Title: Creb1 Cyclic AMP-responsive element-binding protein 1, Rattus norvegicus

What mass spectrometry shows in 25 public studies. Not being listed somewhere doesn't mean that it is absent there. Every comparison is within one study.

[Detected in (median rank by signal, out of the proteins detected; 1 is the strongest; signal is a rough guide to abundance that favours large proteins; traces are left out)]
kidney tubules: rank 360 of 5900 (1 study)
glomerulus: rank 820 of 6200 (1 study)
spleen: rank 540 of 2600 (1 study)
NR8383 cells: rank 1700 of 6000 (1 study)
cerebellum molecular layer: rank 1700 of 5100 (1 study)
R28 cells: rank 1600 of 4200 (1 study)
INS-1 832/13 cells: rank 1700 of 3200 (1 study)
cardiomyocytes: rank 2000 of 4000 (1 study)
heart primordium: rank 2800 of 7200 (1 study)
lung: rank 2500 of 5100 (3 studies, 1100 to 5000)
kidney: rank 2600 of 5100 (3 studies, 1600 to 3100)
primitive heart tube: rank 3200 of 7100 (1 study)
cerebellar white matter: rank 2700 of 4900 (1 study)
frontal cortex: rank 3400 of 6700 (1 study)
liver: rank 3000 of 4900 (2 studies, 1100 to 4800)
heart: rank 3400 of 5400 (4 studies, 1100 to 4600)
cultured neuronal cells: rank 4100 of 6300 (1 study)
hippocampus: rank 4700 of 8000 (3 studies, 2700 to 4900)
bone marrow mesenchymal stromal cells: rank 4800 of 7300 (1 study)
INS-1E cells: rank 5700 of 10000 (1 study)
neurointermediate lobe of pituitary: rank 4900 of 7000 (1 study)

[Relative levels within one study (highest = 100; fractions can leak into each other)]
spleen 100, liver 44, lung 35, kidney 19, down to testis 8
microvascular fragment spheroids 100, angiotumoroids 79
fractions of INS-1E cells: nucleus 100, membranes 60, whole 38, cytoplasm 15

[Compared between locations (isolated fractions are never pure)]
Rattus norvegicus INS-1E cells | cytoplasm vs total lysate | 3.6x lower (n=3)
Rattus norvegicus INS-1E cells | nucleus vs total lysate | 2.5x higher (n=3)
Rattus norvegicus | tubules vs glomeruli, after ex vivo perifusion | 3.3x higher (n=3)
Rattus norvegicus | liver vs brain | 3.1x higher (n=8, technical repeats)

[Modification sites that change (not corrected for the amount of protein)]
S326 phosphorylation (P15337): differentiated rat L6 myotubes | hyperosmotic stress vs untreated | 2.1x higher (n=3)